== Khdc1b (KH homology domain-containing protein 1B) in Mus musculus [P0C7A0] ==

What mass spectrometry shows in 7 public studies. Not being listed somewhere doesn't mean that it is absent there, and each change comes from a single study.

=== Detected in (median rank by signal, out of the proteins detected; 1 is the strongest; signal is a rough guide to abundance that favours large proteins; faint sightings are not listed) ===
late 1-cell embryo | #630 of 5200 (2 studies, 330 to 920)
late 2-cell embryo | #820 of 5200 (2 studies, 500 to 1100)
MII oocytes | #880 of 5200 (3 studies, 290 to 1300)
1-cell embryo | #1100 of 2500 (1 study)
oocytes | #1400 of 3600 (3 studies, 750 to 1600)
2-cell embryo | #1300 of 2200 (1 study)
full-grown oocytes | #1900 of 3400 (1 study)

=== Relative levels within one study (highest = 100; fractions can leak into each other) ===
MII oocytes 100, late 1-cell embryo 94, late 2-cell embryo 77, 4-cell embryo 70, down to blastocyst 38

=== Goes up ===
postnatal day 5 vs day 2 — oocytes isolated from mouse ovaries — quantified only in P5 (n=6)
postnatal day 10 vs day 5 — oocytes isolated from mouse ovaries — 2.4× (n=6)

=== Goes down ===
blastocyst vs full-grown oocyte — blastocysts from C57BL/6J female x PWK/PhJ male mice, cultured in vitro from 8-cell embryos vs full-grown oocytes of C57BL/6J female mice — quantified only in Full-grown oocyte (n=2)
cycloheximide (12 h) vs untreated (12 h) — cultured early preimplantation embryos of mice — 2.5× (n=2)